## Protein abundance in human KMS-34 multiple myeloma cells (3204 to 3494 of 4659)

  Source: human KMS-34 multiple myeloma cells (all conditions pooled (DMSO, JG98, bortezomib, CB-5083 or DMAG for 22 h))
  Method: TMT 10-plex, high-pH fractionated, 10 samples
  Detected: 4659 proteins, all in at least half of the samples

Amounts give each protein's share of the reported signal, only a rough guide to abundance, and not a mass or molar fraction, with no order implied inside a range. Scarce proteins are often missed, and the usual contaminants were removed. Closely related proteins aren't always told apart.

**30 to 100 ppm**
  ATPase family AAA domain-containing protein 3B (ATAD3B)
  Bcl-2-binding component 3, isoforms 1/2 (BBC3)
  Bcl-2-like protein 11 (BCL2L11)
  BSD domain-containing protein 1 (BSDC1)
  Calcium/calmodulin-dependent protein kinase kinase 2 (CAMKK2)
  Cyclin-dependent kinase 2-associated protein 1 (CDK2AP1/CDK2AP2)
  RNA polymerase II subunit A C-terminal domain phosphatase (CTDP1)
  CUE domain-containing protein 2 (CUEDC2)
  Cytochrome b5 (CYB5A)
  Cytochrome b-245 light chain (CYBA)
  Dedicator of cytokinesis protein 10 (DOCK10)
  Desmoglein-2 (DSG2)
  ELMO domain-containing protein 2 (ELMOD2)
  Glutamyl-tRNA(Gln) amidotransferase subunit C, mitochondrial (GATC)
  DNA replication complex GINS protein PSF3 (GINS3)
  Glutaredoxin-related protein 5, mitochondrial (GLRX5)
  G patch domain-containing protein 8 (GPATCH8)
  Intraflagellar transport protein 27 homolog (IFT27)
  Transcription factor Jun (JUN)
  BTB/POZ domain-containing protein KCTD5 (KCTD5)
  Lysine-rich nucleolar protein 1 (KNOP1)
  Ragulator complex protein LAMTOR4 (LAMTOR4)
  LYR motif-containing protein 2 (LYRM2)
  LYR motif-containing protein 4 (LYRM4)
  Mitogen-activated protein kinase 1 (MAPK1)
  Myocyte-specific enhancer factor 2C (MEF2C)
  Mitochondrial inner membrane protein Mpv17 (MPV17)
  Small ribosomal subunit protein bS21m (MRPS21)
  OCIA domain-containing protein 2 (OCIAD2)
  Origin recognition complex subunit 3 (ORC3)
  Platelet-activating factor acetylhydrolase IB subunit alpha2 (PAFAH1B2)
  DNA polymerase beta (POLB)
  Lysosomal Pro-X carboxypeptidase (PRCP)
  Prenylated Rab acceptor protein 1 (RABAC1)
  E3 ubiquitin-protein ligase RNF13 (RNF13)
  E3 ubiquitin-protein ligase RNF25 (RNF25)
  Ribulose-phosphate 3-epimerase (RPE/RPEL1)
  Protein strawberry notch homolog 1 (SBNO1)
  Tudor and KH domain-containing protein (TDRKH)
  THO complex subunit 6 (THOC6)
  Transcription intermediary factor 1-alpha (TRIM24)
  Thioredoxin, mitochondrial (TXN2)
  Ubiquitin carboxyl-terminal hydrolase isozyme L3 (UCHL3)
  Protein virilizer homolog (VIRMA)
  Zinc finger CCCH domain-containing protein 13 (ZC3H13)

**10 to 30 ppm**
  Angio-associated migratory cell protein (AAMP)
  Protein AAR2 homolog (AAR2)
  Acyl-CoA dehydrogenase family member 10 (ACAD10)
  Isobutyryl-CoA dehydrogenase, mitochondrial (ACAD8)
  Arf-GAP with coiled-coil, ANK repeat and PH domain-containing protein 1 (ACAP1)
  Beta-adducin (ADD2)
  Guanidino acid hydrolase, mitochondrial (AGMAT)
  RAC-beta serine/threonine-protein kinase (AKT2)
  Delta-aminolevulinic acid dehydratase (ALAD)
  E3 ubiquitin-protein ligase AMFR (AMFR)
  Serine/threonine-protein phosphatase 6 regulatory ankyrin repeat subunit A (ANKRD28)
  Rho GTPase-activating protein 18 (ARHGAP18)
  Protein ARK2N (ARK2N)
  ADP-ribosylation factor-like protein 1 (ARL1)
  ADP-ribosylation factor-like protein 6-interacting protein 1 (ARL6IP1)
  Armadillo repeat-containing protein 1 (ARMC1)
  Arf-GAP with SH3 domain, ANK repeat and PH domain-containing protein 1 (ASAP1)
  Histone chaperone ASF1A (ASF1A)
  Arginyl-tRNA--protein transferase 1 (ATE1)
  Small ribosomal subunit protein mS38 (AURKAIP1)
  Aurora kinase B (AURKB)
  BCAS3 microtubule associated cell migration factor (BCAS3)
  Biogenesis of lysosome-related organelles complex 1 subunit 3 (BLOC1S3)
  BLOC-1-related complex subunit 5 (BORCS5)
  Breast cancer metastasis-suppressor 1 (BRMS1)
  Uncharacterized protein C11orf98 (C11orf98)
  C2 domain-containing protein 5 (C2CD5)
  Cell adhesion molecule 1 (CADM1)
  Calcium/calmodulin-dependent protein kinase type II subunit gamma (CAMK2G)
  Probable cysteine--tRNA ligase, mitochondrial (CARS2)
  Caspase-2 (CASP2)
  E3 ubiquitin-protein ligase Hakai (CBLL1)
  Chromobox protein homolog 8 (CBX8)
  G1/S-specific cyclin-D2 (CCND2)
  Cell division cycle protein 16 homolog (CDC16)
  Cell division cycle protein 27 homolog (CDC27)
  Threonylcarbamoyladenosine tRNA methylthiotransferase (CDKAL1)
  Phosphatidate cytidylyltransferase 2 (CDS2)
  Cofilin-2 (CFL2)
  Chromatin assembly factor 1 subunit A (CHAF1A)
  Chromatin assembly factor 1 subunit B (CHAF1B)
  MICOS complex subunit MIC25 (CHCHD6)
  Charged multivesicular body protein 3 (CHMP3)
  CDGSH iron-sulfur domain-containing protein 3, mitochondrial (CISD3)
  Cyclin-dependent kinases regulatory subunit 1 (CKS1B)
  H(+)/Cl(-) exchange transporter 7 (CLCN7)
  CCR4-NOT transcription complex subunit 9 (CNOT9)
  Protein canopy homolog 4 (CNPY4)
  Cordon-bleu protein-like 1 (COBLL1)
  Conserved oligomeric Golgi complex subunit 8 (COG8)
  COMM domain-containing protein 4 (COMMD4)
  Cytochrome c oxidase assembly protein COX20, mitochondrial (COX20)
  Cleavage stimulation factor subunit 1 (CSTF1)
  Cleavage stimulation factor subunit 2 tau variant (CSTF2T)
  Cytoplasmic tRNA 2-thiolation protein 1 (CTU1)
  Pre-mRNA-splicing factor CWC22 homolog (CWC22)
  Cysteine and histidine-rich protein 1 (CYHR1)
  DENN domain-containing protein 4C (DENND4C)
  Deoxyribose-phosphate aldolase (DERA)
  Deoxyhypusine synthase (DHPS)
  DnaJ homolog subfamily C member 30, mitochondrial (DNAJC30)
  Dedicator of cytokinesis protein 4 (DOCK4)
  Protein DPCD (DPCD)
  Dipeptidyl peptidase 9 (DPP9)
  Dr1-associated corepressor (DRAP1)
  tRNA-dihydrouridine(20) synthase [NAD(P)+]-like (DUS2)
  ETS-related transcription factor Elf-1 (ELF1)
  Endoplasmic reticulum membrane protein complex subunit 7 (EMC7)
  E1A-binding protein p400 (EP400)
  Mammalian ependymin-related protein 1 (EPDR1)
  Epoxide hydrolase 1 (EPHX1)
  Protein FAM210A (FAM210A)
  FGFR1 oncogene partner 2 (FGFR1OP2)
  Fidgetin-like protein 1 (FIGNL1)
  Formin-binding protein 4 (FNBP4)
  Protein FRA10AC1 (FRA10AC1)
  N-acetylgalactosamine kinase (GALK2)
  Polypeptide N-acetylgalactosaminyltransferase 14 (GALNT14)
  Guanine nucleotide-binding protein G(I)/G(S)/G(O) subunit gamma-7 (GNG7)
  G protein pathway suppressor 2 (GPS2)
  GTP-binding protein 2 (GTPBP2)
  HAUS augmin-like complex subunit 5 (HAUS5)
  HMG box-containing protein 1 (HBP1)
  3-keto-steroid reductase/17-beta-hydroxysteroid dehydrogenase 7 (HSD17B7)
  Hyccin (HYCC1)
  Isopentenyl-diphosphate Delta-isomerase 1 (IDI1)
  Inhibitor of nuclear factor kappa-B kinase-interacting protein (IKBIP)
  Integrator complex subunit 1 (INTS1)
  Integrator complex subunit 12 (INTS12)
  Importin-4 (IPO4)
  Pre-mRNA-splicing factor ISY1 homolog (ISY1)
  Histone acetyltransferase KAT8 (KAT8)
  Katanin p60 ATPase-containing subunit A1 (KATNA1)
  Kinase D-interacting substrate of 220 kDa (KIDINS220)
  KIF-binding protein (KIFBP)
  Protein KTI12 homolog (KTI12)
  Serine beta-lactamase-like protein LACTB, mitochondrial (LACTB)
  Ragulator complex protein LAMTOR1 (LAMTOR1)
  Leukocyte receptor cluster member 9 (LENG9)
  Lysosomal cobalamin transport escort protein LMBD1 (LMBRD1)
  G-protein coupled receptor-associated protein LMBRD2 (LMBRD2)
  Leucyl-cystinyl aminopeptidase (LNPEP)
  Endoplasmic reticulum junction formation protein lunapark (LNPK)
  Leucine-rich repeat-containing protein 57 (LRRC57)
  Volume-regulated anion channel subunit LRRC8D (LRRC8D)
  U6 snRNA-associated Sm-like protein LSm1 (LSM1)
  Mitotic spindle assembly checkpoint protein MAD2A (MAD2L1)
  Alpha-mannosidase 2C1 (MAN2C1)
  Mitogen-activated protein kinase kinase kinase kinase 1 (MAP4K1)
  Microtubule-associated protein RP/EB family member 3 (MAPRE3)
  MAP/microtubule affinity-regulating kinase 3 (MARK3)
  Protein max (MAX)
  Methylmalonyl-CoA epimerase, mitochondrial (MCEE)
  Mediator of RNA polymerase II transcription subunit 29 (MED29)
  Mitofusin-1 (MFN1)
  Mid1-interacting protein 1 (MID1IP1)
  Mitochondrial intermediate peptidase (MIPEP)
  Malonyl-CoA decarboxylase, mitochondrial (MLYCD)
  Meiotic nuclear division protein 1 homolog (MND1)
  Large ribosomal subunit protein uL14m (MRPL14)
  Large ribosomal subunit protein bL20m (MRPL20)
  Small ribosomal subunit protein uS11m (MRPS11)
  Translation initiation factor IF-3, mitochondrial (MTIF3)
  Phosphatidylinositol-3-phosphate phosphatase MTMR1 (MTMR1)
  Myotubularin-related protein 12 (MTMR12)
  Methionine synthase (MTR)
  Mitotic-spindle organizing protein 2A (MZT2A/MZT2B)
  Arylamine N-acetyltransferase 1 (NAT1)
  NAD(P)H-hydrate epimerase (NAXE)
  Neurochondrin (NCDN)
  Nuclear receptor corepressor 1 (NCOR1)
  NADH dehydrogenase [ubiquinone] 1 alpha subcomplex subunit 3 (NDUFA3)
  Serine/threonine-protein kinase Nek9 (NEK9)
  Negative elongation factor B (NELFB)
  NF-kappa-B-activating protein (NKAP)
  Nucleoporin NUP42 (NUP42)
  S-acyl fatty acid synthase thioesterase, medium chain (OLAH)
  Ubiquitin thioesterase otulin (OTULIN)
  Protein kinase C and casein kinase substrate in neurons protein 2 (PACSIN2)
  Palladin (PALLD)
  Prenylcysteine oxidase 1 (PCYOX1)
  Peroxisomal targeting signal 1 receptor (PEX5)
  Phosphorylase b kinase regulatory subunit alpha, skeletal muscle isoform (PHKA1)
  Piezo-type mechanosensitive ion channel component 1 (PIEZO1)
  GPI-anchor transamidase component PIGS (PIGS)
  Phosphoinositide 3-kinase regulatory subunit 4 (PIK3R4)
  Serine/threonine-protein kinase pim-2 (PIM2)
  PIN2/TERF1-interacting telomerase inhibitor 1 (PINX1)
  Putative phospholipase B-like 2 (PLBD2)
  Inactive phospholipase C-like protein 2 (PLCL2)
  DNA-directed RNA polymerase III subunit RPC4 (POLR3D)
  Liprin-alpha-1 (PPFIA1)
  cAMP-dependent protein kinase type I-beta regulatory subunit (PRKAR1B)
  Protein kinase C delta type (PRKCD)
  Protein kinase C iota type (PRKCI)
  Proteasome subunit beta type-9 (PSMB9)
  Proteasome activator complex subunit 4 (PSME4)
  Proteasome assembly chaperone 1 (PSMG1)
  Phosphatidylinositol 3,4,5-trisphosphate 3-phosphatase and dual-specificity protein phosphatase PTEN (PTEN)
  Parathymosin (PTMS)
  Phosphatidylglycerophosphatase and protein-tyrosine phosphatase 1 (PTPMT1)
  Tyrosine-protein phosphatase non-receptor type 2 (PTPN2)
  Guanine nucleotide exchange factor MSS4 (RABIF)
  RNA guanine-N7 methyltransferase activating subunit (RAMAC)
  Rap1 GTPase-GDP dissociation stimulator 1 (RAP1GDS1)
  Ras association domain-containing protein 4 (RASSF4)
  RNA-binding protein 47 (RBM47)
  REST corepressor 3 (RCOR3)
  RalBP1-associated Eps domain-containing protein 1 (REPS1)
  E3 ubiquitin-protein ligase RNF126 (RNF126)
  Ras suppressor protein 1 (RSU1)
  NAD(P)H oxidoreductase RTN4IP1, mitochondrial (RTN4IP1)
  RWD domain-containing protein 1 (RWDD1)
  NAD(+) hydrolase SARM1 (SARM1)
  SR-related and CTD-associated factor 8 (SCAF8)
  Secretory carrier-associated membrane protein 2 (SCAMP2)
  Stearoyl-CoA desaturase (SCD)
  Secernin-2 (SCRN2)
  Syndecan-1 (SDC1)
  Protein transport protein Sec23A (SEC23A)
  Protein transport protein Sec61 subunit alpha isoform 1 (SEC61A1/SEC61A2)
  Histone-lysine N-methyltransferase SETDB1 (SETDB1)
  Splicing factor, suppressor of white-apricot homolog (SFSWAP)
  N-sulphoglucosamine sulphohydrolase (SGSH)
  SH3 domain-binding protein 1 (SH3BP1)
  Solute carrier family 12 member 9 (SLC12A9)
  Schlafen family member 11 (SLFN11)
  SWI/SNF-related matrix-associated actin-dependent regulator of chromatin subfamily D member 1 (SMARCD1)
  Sphingomyelin phosphodiesterase 4 (SMPD4)
  Sorting nexin-16 (SNX16)
  Sperm-associated antigen 5 (SPAG5)
  Sperm-associated antigen 7 (SPAG7)
  Maspardin (SPG21)
  Signal peptide peptidase-like 2A (SPPL2A)
  Squalene monooxygenase (SQLE)
  Serum response factor-binding protein 1 (SRFBP1)
  Signal transducing adapter molecule 1 (STAM)
  STAM-binding protein (STAMBP)
  Stonin-2 (STON2)
  Syntaxin-5 (STX5)
  Transcription initiation factor TFIID subunit 9 (TAF9)
  Protein TASOR (TASOR)
  Telomeric repeat-binding factor 2 (TERF2)
  Testis-expressed protein 2 (TEX2)
  Transcription factor AP-4 (TFAP4)
  Protein THEM6 (THEM6)
  Protein timeless homolog (TIMELESS)
  Serine/threonine-protein kinase tousled-like 2 (TLK2)
  Transmembrane and coiled-coil domain protein 3 (TMCC3)
  Transmembrane emp24 domain-containing protein 2 (TMED2)
  Transmembrane protein 126A (TMEM126A)
  TATA element modulatory factor (TMF1)
  EKC/KEOPS complex subunit TP53RK (TP53RK)
  Tripeptidyl-peptidase 1 (TPP1)
  Trafficking protein particle complex subunit 13 (TRAPPC13)
  E3 ubiquitin-protein ligase TRIM38 (TRIM38)
  E3 ubiquitin-protein ligase TRIM4 (TRIM4)
  TRIO and F-actin-binding protein (TRIOBP)
  E3 ubiquitin-protein ligase TRIP12 (TRIP12)
  tRNA-splicing endonuclease subunit Sen2 (TSEN2)
  Thiosulfate sulfurtransferase (TST)
  Tetratricopeptide repeat protein 27 (TTC27)
  Ubiquitin-conjugating enzyme E2 G1 (UBE2G1)
  Ubiquitin-conjugating enzyme E2 H (UBE2H)
  Ubiquitin-conjugating enzyme E2 T (UBE2T)
  Ubiquitin conjugation factor E4 A (UBE4A)
  Uroporphyrinogen decarboxylase (UROD)
  Ubiquitin carboxyl-terminal hydrolase 3 (USP3)
  UDP-glucuronic acid decarboxylase 1 (UXS1)
  Vesicle-associated membrane protein 3 (VAMP3)
  Vacuolar protein sorting-associated protein 16 homolog (VPS16)
  Vacuolar protein-sorting-associated protein 25 (VPS25)
  von Willebrand factor A domain-containing protein 8 (VWA8)
  WD repeat-containing protein 76 (WDR76)
  Xaa-Pro aminopeptidase 3 (XPNPEP3)
  Protein YIPF3 (YIPF3)
  Protein yippee-like 5 (YPEL5)
  YTH domain-containing family protein 3 (YTHDF3)
  Zinc finger C2HC domain-containing protein 1A (ZC2HC1A)
  Abscission/NoCut checkpoint regulator (ZFYVE19)
  Zinc finger protein with KRAB and SCAN domains 8 (ZKSCAN8)
  Zinc finger MYM-type protein 3 (ZMYM3)
  Zinc finger protein 709 (ZNF709)
  Zinc finger protein 740 (ZNF740)
  Zinc finger protein 800 (ZNF800)
  Zinc finger protein 830 (ZNF830)